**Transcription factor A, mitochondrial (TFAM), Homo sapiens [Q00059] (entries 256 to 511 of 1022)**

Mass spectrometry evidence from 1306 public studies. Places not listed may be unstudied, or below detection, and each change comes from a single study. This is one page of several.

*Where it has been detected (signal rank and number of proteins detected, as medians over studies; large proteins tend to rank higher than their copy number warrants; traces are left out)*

- kidney cortex | no. 970 of 4600 (2 studies, 840 to 1100)
- cancer cell lines | no. 1200 of 6900 (2 studies, 800 to 1600)
- ovarian clear cell carcinoma cells | no. 1100 of 6100 (1 study)
- iPSC-derived astrocytes (Homo sapiens with JC polyomavirus) | no. 1200 of 7600 (1 study)
- cerebral cortex | no. 1100 of 5500 (5 studies, 1000 to 1300)
- cortical plate | no. 730 of 2600 (1 study)
- Hep3B2.1-7 cells | no. 1200 of 6600 (1 study)
- imBMEP-A cells | no. 850 of 3500 (1 study)
- ovarian tumor | no. 1200 of 7300 (3 studies, 870 to 1900)
- MIA PaCa-2 cells | no. 1000 of 5200 (12 studies, middle half 980 to 1300)
- A549 cells | no. 1100 of 6300 (26 studies, middle half 860 to 1600)
- ME-1 cells | no. 1100 of 5800 (1 study)
- SK-MEL-147 cells | no. 1300 of 8000 (1 study)
- CA1 region of hippocampus | no. 1100 of 5300 (1 study)
- Ramos cells | no. 980 of 4500 (5 studies, 650 to 1300)
- iPSC-derived neurons | no. 1200 of 6800 (6 studies, 620 to 1900)
- urothelial cells | no. 1300 of 7500 (1 study)
- H1944 cells | no. 760 of 2700 (1 study)
- HepAD38 cells | no. 970 of 4400 (1 study)
- CuFi-5 cells | no. 890 of 3700 (1 study)
- intestinal organoid monolayers (Homo sapiens with microbial community) | no. 1200 of 6300 (1 study)
- rectal cancer | no. 930 of 4000 (1 study)
- HEL92.1.7 cells | no. 1100 of 5800 (1 study)
- OVSAHO cells | no. 1000 of 5000 (1 study)
- SNU-423 cells | no. 1200 of 6600 (1 study)
- QBI-293 cells | no. 1200 of 7000 (1 study)
- SK-N-BE(2) cells | no. 1200 of 6600 (2 studies)
- coronary artery | no. 440 of 880 (1 study)
- PeTa cells | no. 910 of 3700 (1 study)
- SK-N-SH cells | no. 860 of 3300 (1 study)
- iPSC-derived cardiac cells | no. 1200 of 6800 (1 study)
- A375 cells | no. 1100 of 5800 (13 studies, middle half 1000 to 1500)
- KM12C cells | no. 1200 of 6800 (1 study)
- aortic endothelial cells | no. 1400 of 8600 (1 study)
- TT cells | no. 1400 of 8100 (1 study)
- HEL cells | no. 1100 of 5500 (1 study)
- urothelial cells (Homo sapiens with BK polyomavirus) | no. 1300 of 7500 (1 study)
- bronchoalveolar lavage fluid | no. 1000 of 4600 (1 study)
- MOLT-16 cells | no. 880 of 3400 (1 study)
- Jurkat cells | no. 1100 of 5600 (19 studies, middle half 1000 to 1700)
- ACHN cells | no. 890 of 3400 (1 study)
- A549 cells (Homo sapiens with Severe acute respiratory syndrome coronavirus 2) | no. 1000 of 4500 (3 studies, 590 to 1200)
- PL-21 cells | no. 1200 of 5700 (1 study)
- P12-ICHIKAWA cells | no. 880 of 3300 (1 study)
- MOLM-13 cells | no. 1100 of 4800 (4 studies, 970 to 1400)
- EGI-1 cells | no. 1200 of 5800 (1 study)
- MDA-MB-231 cells | no. 1000 of 4300 (34 studies, middle half 740 to 1200)
- iPSC-derived midbrain progenitor cells | no. 1300 of 6700 (1 study)
- pancreatic islets | no. 1000 of 4700 (3 studies, 670 to 2000)
- HT-1080 cells | no. 1100 of 5000 (5 studies, 510 to 1700)
- SK-BR-3 cells | no. 1200 of 5600 (3 studies, 540 to 1700)
- retina | no. 990 of 4100 (2 studies, 770 to 1200)
- Caki-1 cells | no. 900 of 3400 (1 study)
- A549 cells (Homo sapiens with Human adenovirus C serotype 5) | no. 1200 of 5600 (1 study)
- OMM2.3 cells | no. 900 of 3300 (1 study)
- OPM-2 cells | no. 1400 of 8100 (1 study)
- peripheral blood mononuclear cells | no. 1200 of 5900 (5 studies, 820 to 2000)
- MDA-MB-231-LM2 cells | no. 1200 of 5600 (1 study)
- SU-DIPGXIII cells | no. 800 of 2600 (1 study)
- HGEK-16 gingival keratinocytes (Homo sapiens with Aggregatibacter aphrophilus) | no. 900 of 3300 (1 study)
- 22Rv1 cells | no. 1100 of 5100 (9 studies, middle half 1000 to 1300)
- MCF7 and T47D cells | no. 1400 of 7400 (1 study)
- cultured cancer cells | no. 1400 of 8300 (1 study)
- U1 cells (Homo sapiens with Human immunodeficiency virus 1) | no. 1300 of 6400 (1 study)
- T cells | no. 1000 of 4000 (7 studies, 430 to 1700)
- RS4;11 cells | no. 1200 of 5800 (1 study)
- pluripotent stem cell-derived neurons | no. 1000 of 4100 (1 study)
- CCRF-CEM cells | no. 960 of 3600 (1 study)
- muscle-tendon tissue | no. 870 of 3000 (1 study)
- LS180 cells | no. 1700 of 11000 (1 study)
- iPSC-derived cardiomyocytes | no. 1100 of 4600 (8 studies, middle half 880 to 1400)
- prostate tumor orthograft (Homo sapiens with Mus musculus) | no. 870 of 3000 (1 study)
- adrenal gland | no. 1300 of 6300 (3 studies, 350 to 2000)
- stem cell-derived cerebral organoids | no. 1200 of 5600 (1 study)
- renal proximal tubular epithelial cells | no. 1400 of 7500 (1 study)
- SK-N-BE(2)-C cells | no. 1100 of 4700 (1 study)
- MM.1S cells | no. 1200 of 5600 (8 studies, middle half 970 to 1300)
- HFFF-TERT fibroblasts (Homo sapiens with Human betaherpesvirus 5) | no. 1300 of 7000 (2 studies, 1100 to 1600)
- RC-K8 cells | no. 1400 of 7800 (1 study)
- KBM-7 cells | no. 1400 of 7500 (1 study)
- kidney tubulointerstitium | no. 1300 of 6800 (1 study)
- QH cells | no. 960 of 3500 (1 study)
- cardiac organoids | no. 1200 of 5200 (2 studies, 1100 to 1300)
- iPSC-derived cortical neurons | no. 1200 of 5500 (2 studies, 1100 to 1300)
- Ewing sarcoma xenograft tumors (Homo sapiens with Mus musculus) | no. 1200 of 5600 (1 study)
- SK-MEL-2 cells | no. 1300 of 6600 (1 study)
- memory T cells | no. 1200 of 5500 (1 study)
- hematopoietic stem cells | no. 960 of 3500 (1 study)
- HEK293A cells | no. 1100 of 4400 (1 study)
- HUVEC-CS cells | no. 1300 of 5900 (1 study)
- renal proximal tubular epithelial cells (Homo sapiens with BK polyomavirus) | no. 1400 of 7500 (1 study)
- ovarian carcinoma | no. 1100 of 4400 (1 study)
- BEAS-2B cells | no. 1200 of 5100 (2 studies, 1100 to 1200)
- Mono-Mac-6 cells | no. 1300 of 6000 (1 study)
- iPSC-derived dopaminergic neurons | no. 1500 of 8800 (1 study)
- brain endothelial cells | no. 1500 of 8500 (1 study)
- breast tumor | no. 1100 of 4400 (6 studies, 430 to 1300)
- SK-N-SH cells (Homo sapiens with Japanese encephalitis virus) | no. 940 of 3200 (1 study)
- HaCaT cells | no. 1200 of 4900 (6 studies, 330 to 1400)
- trophoblast stem cells | no. 1200 of 5200 (2 studies, 960 to 1400)
- T24 cells | no. 910 of 3000 (3 studies, 820 to 1500)
- A549 cells (Homo sapiens with Simian adenovirus Y25 with Severe acute respiratory syndrome coronavirus 2) | no. 1300 of 6400 (1 study)
- fibroblasts (Homo sapiens with Human betaherpesvirus 5) | no. 1400 of 6900 (1 study)
- AGS cells | no. 1200 of 5300 (3 studies, 970 to 1300)
- lung endothelial cells | no. 1500 of 8500 (1 study)
- JJN-3 cells | no. 1500 of 8400 (1 study)
- HBEC3-KT cells | no. 1100 of 4600 (1 study)
- ECRF24 cells | no. 960 of 3300 (1 study)
- AC16 cells | no. 1300 of 6500 (2 studies, 970 to 1700)
- anterior lens capsule | no. 1200 of 5500 (1 study)
- kidney endothelial cells | no. 1500 of 8500 (1 study)
- dermal microvascular endothelial cells | no. 1400 of 6700 (2 studies, 610 to 2100)
- colon | no. 1100 of 4300 (8 studies, middle half 880 to 1500)
- THP-1 cells (Homo sapiens with Semliki Forest virus) | no. 1200 of 4900 (1 study)
- HSC-6 cells | no. 960 of 3200 (1 study)
- LS174T cells | no. 1200 of 4700 (2 studies, 850 to 1500)
- kidney organoids | no. 1000 of 3800 (2 studies, 1000 to 1100)
- KM12L4a cells | no. 1300 of 5600 (1 study)
- NCI-H23 cells | no. 1200 of 5400 (2 studies, 920 to 1600)
- platelets | no. 1000 of 3500 (3 studies, 810 to 1900)
- U251 cells | no. 1300 of 5400 (3 studies, 520 to 1700)
- KM12SM cells | no. 1400 of 6700 (1 study)
- hippocampus | no. 1100 of 4100 (4 studies, 960 to 1200)
- RPMI-8226 cells | no. 1200 of 4900 (3 studies, 1000 to 1500)
- LGG275 astrocytoma cells | no. 1200 of 5300 (1 study)
- HLE-B3 cells | no. 1200 of 4600 (1 study)
- induced regulatory T cells | no. 1000 of 3500 (1 study)
- HEK293T cells (Homo sapiens with Human immunodeficiency virus 1) | no. 510 of 890 (1 study)
- WPMY-1 cells | no. 950 of 3100 (1 study)
- skeletal muscle | no. 870 of 2600 (12 studies, middle half 750 to 1300)
- neuroblastoma cells | no. 1100 of 3800 (1 study)
- HGEK-16 gingival keratinocytes (Homo sapiens with Aggregatibacter actinomycetemcomitans) | no. 990 of 3300 (1 study)
- SeAx cells | no. 1000 of 3500 (1 study)
- synovial membrane | no. 1400 of 7000 (1 study)
- jejunal enterocytes | no. 1400 of 6200 (1 study)
- THP-1 cells | no. 1200 of 5100 (15 studies, middle half 900 to 1500)
- pleura | no. 1300 of 5500 (1 study)
- SiHa cells (Homo sapiens with Human papillomavirus type 16) | no. 1100 of 3900 (1 study)
- ovary | no. 1000 of 3600 (2 studies, 960 to 1100)
- nasal mucosa | no. 1100 of 4000 (1 study)
- NCI-H292 cells | no. 1300 of 6000 (1 study)
- SK-N-SH cells (Homo sapiens with West Nile virus) | no. 990 of 3200 (1 study)
- cardiac microtissue | no. 1000 of 3300 (1 study)
- A549-ACE2 cells (Homo sapiens with Severe acute respiratory syndrome coronavirus 2) | no. 1300 of 5700 (3 studies, 410 to 1900)
- brainstem organoids | no. 970 of 3000 (1 study)
- C1R cells | no. 840 of 2200 (1 study)
- valve interstitial cells | no. 1500 of 7600 (1 study)
- NALM-6 cells | no. 1600 of 8100 (1 study)
- HGEK-16 gingival keratinocytes (Homo sapiens with Aggregatibacter aphrophilus with Aggregatibacter actinomycetemcomitans) | no. 1000 of 3300 (1 study)
- U937 cells | no. 1300 of 5400 (6 studies, 760 to 2300)
- OCI-AML5 cells | no. 1400 of 5900 (1 study)
- HPB-ALL cells | no. 1000 of 3200 (1 study)
- glioblastoma stem cells | no. 960 of 2900 (2 studies, 680 to 1200)
- C-28/I2 cells | no. 1100 of 3800 (1 study)
- cartilage chondrocytes | no. 1000 of 3100 (1 study)
- JHOC-5 cells | no. 1500 of 6900 (2 studies, 880 to 2100)
- breast | no. 1200 of 4200 (4 studies, 650 to 3000)
- RKO cells | no. 1300 of 5200 (9 studies, middle half 930 to 1600)
- kidney | no. 1000 of 3200 (7 studies, 780 to 2700)
- 2102Ep cells | no. 1000 of 3200 (1 study)
- cardiac endothelial cells | no. 1700 of 8400 (1 study)
- SUP-T1 cells | no. 940 of 2700 (2 studies, 870 to 1000)
- NCI-H1568 cells | no. 1500 of 7200 (1 study)
- MCF7 cells | no. 1200 of 4600 (28 studies, middle half 860 to 1600)
- SW1463 cells | no. 1700 of 8600 (1 study)
- SUM159PT cells | no. 1400 of 5600 (6 studies, 620 to 2800)
- glioblastoma cells | no. 1500 of 6400 (5 studies, 1100 to 4700)
- liver endothelial cells | no. 1700 of 8400 (1 study)
- teratoma | no. 1100 of 3400 (1 study)
- SKM-1 cells | no. 1400 of 6000 (1 study)
- SGBS preadipocytes | no. 940 of 2600 (1 study)
- heart | no. 970 of 2800 (5 studies, 260 to 1200)
- endothelial colony forming cells | no. 1700 of 8300 (1 study)
- HGEK-16 gingival keratinocytes | no. 1000 of 3100 (1 study)
- OVCAR-8 cells | no. 1400 of 6000 (3 studies, 1200 to 2000)
- transplanted colon organoids | no. 1300 of 4700 (1 study)
- LOUCY cells | no. 1100 of 3600 (1 study)
- ES-2 cells | no. 1300 of 4800 (1 study)
- HUVEC | no. 1500 of 6300 (6 studies, 1000 to 2000)
- Ishikawa cells | no. 1400 of 5400 (2 studies, 680 to 2100)
- OCI-AML3 cells | no. 1200 of 4300 (3 studies, 580 to 1300)
- MEL202 R625G-DEG cells | no. 1700 of 7900 (1 study)
- A549-ACE2 cells | no. 1400 of 5700 (3 studies, 380 to 1800)
- heart left ventricle | no. 1000 of 3100 (5 studies, 740 to 1200)
- esophagus | no. 1400 of 5800 (3 studies, 1400 to 1800)
- melanoma | no. 1600 of 7300 (3 studies, 1400 to 3900)
- temporal cortex | no. 1300 of 4800 (2 studies, 1000 to 1600)
- epidermis | no. 960 of 2600 (1 study)
- lung | no. 1400 of 5800 (5 studies, 360 to 2100)
- COR-L24 cells | no. 1700 of 8500 (1 study)
- internal thoracic artery endothelial cells | no. 1000 of 3000 (1 study)
- T47D cells | no. 1200 of 3800 (7 studies, 680 to 2200)
- coronary artery endothelial cells | no. 1300 of 4700 (3 studies, 820 to 1600)
- SK-N-BE(2) cells (Homo sapiens with Human alphaherpesvirus 3) | no. 1400 of 5600 (1 study)
- MM6 cells | no. 1500 of 5900 (1 study)
- liver metastasis | no. 1600 of 7000 (1 study)
- ascending colon | no. 920 of 2300 (1 study)
- HCT116 cells | no. 1400 of 5300 (33 studies, middle half 1000 to 1700)
- SW48 cells | no. 1100 of 3400 (1 study)
- MKL-1 cells (Homo sapiens with Merkel cell polyomavirus) | no. 1200 of 3900 (1 study)
- bone marrow stromal stem cells | no. 1200 of 3700 (1 study)
- RPE1 cells | no. 1300 of 4600 (3 studies, 860 to 2100)
- bone marrow leukemic blasts | no. 900 of 2200 (1 study)
- ALL-SIL cells | no. 1100 of 3300 (1 study)
- colon cancer cells | no. 1500 of 6100 (1 study)
- THP-1 macrophages | no. 1400 of 5200 (8 studies, middle half 1200 to 1600)
- cortical organoids | no. 1400 of 4900 (4 studies, 580 to 2100)
- lymphoblastoid cells | no. 1200 of 3600 (2 studies, 1100 to 1200)
- pancreatic ductal adenocarcinoma xenograft (Homo sapiens with Mus musculus) | no. 1000 of 2800 (1 study)
- brain organoids (Homo sapiens with Oropouche virus) | no. 1400 of 5200 (1 study)
- ReN-derived astrocytes | no. 950 of 2300 (1 study)
- SCC-25 cells | no. 1100 of 3300 (1 study)
- skeletal muscle fibers | no. 880 of 2000 (6 studies, 420 to 1300)
- prostate | no. 1300 of 4700 (2 studies, 1100 to 1600)
- iPSC-derived astrocytes | no. 1600 of 6800 (4 studies, 1100 to 2400)
- neutrophils | no. 1000 of 2800 (3 studies, 150 to 1400)
- A2780 cells | no. 1600 of 6100 (4 studies, 910 to 1800)
- thymus | no. 1100 of 3100 (1 study)
- SK-OV-3 cells | no. 1200 of 3400 (6 studies, 250 to 2800)
- enteroids | no. 1600 of 6300 (1 study)
- sensorimotor cortex | no. 1100 of 3200 (1 study)
- DAOY cells | no. 1500 of 5900 (2 studies, 830 to 2300)
- MDA-MB-468 cells | no. 1600 of 6200 (4 studies, 1100 to 2200)
- BT-20 cells | no. 1600 of 6000 (2 studies, 770 to 2400)
- U-87 MG cells | no. 1400 of 5200 (4 studies, 770 to 2300)
- differentiated neurons | no. 1100 of 3200 (1 study)
- HFFF2 cells | no. 1700 of 6700 (1 study)
- bladder cancer cell lines | no. 1400 of 4900 (1 study)
- pancreatic duct-like organoids | no. 1500 of 5200 (2 studies, 770 to 2100)
- HPNE cells | no. 1400 of 4900 (1 study)
- intermediate monocytes | no. 1300 of 4100 (1 study)
- osteoblasts | no. 1700 of 7100 (1 study)
- soleus muscle | no. 1400 of 4700 (2 studies, 690 to 2100)
- umbilical cord blood | no. 960 of 2200 (1 study)
- pancreatic stellate cells | no. 1300 of 4200 (1 study)
- blood outgrowth endothelial cells | no. 1900 of 8300 (1 study)
- honeycomb cyst airway | no. 1200 of 3500 (1 study)
- placenta | no. 1000 of 2500 (1 study)
- Huh-7 Lunet cells | no. 1100 of 2700 (1 study)
- HepaRG cells | no. 980 of 2200 (2 studies, 760 to 1200)
- stem cell-derived cardiomyocyte aggregates | no. 1300 of 4000 (1 study)
- WM239A cells | no. 1800 of 7200 (1 study)
- OE33 cells | no. 1400 of 4600 (2 studies, 1100 to 1700)
- DLD-1 cells | no. 1400 of 4200 (8 studies, middle half 1300 to 1700)
- pancreas | no. 1300 of 3600 (6 studies, 780 to 1300)
- LN-18 cells | no. 1000 of 2300 (1 study)
- thyroid gland | no. 1400 of 4100 (2 studies, 930 to 1800)
- tumor | no. 1700 of 6200 (1 study)
- hippocampal graft (Homo sapiens with Mus musculus) | no. 1800 of 7600 (1 study)
- lung tumor | no. 1500 of 5100 (4 studies, 1100 to 1800)
- naive pluripotent stem cells | no. 1400 of 4300 (1 study)
- endothelial cells | no. 1400 of 4300 (1 study)
- SF188 cells | no. 1100 of 2800 (1 study)
- NCM460 cells | no. 780 of 1300 (1 study)
- liver | no. 1500 of 4800 (17 studies, middle half 1400 to 2000)
- SKOV3-IP1 cells | no. 1700 of 6300 (1 study)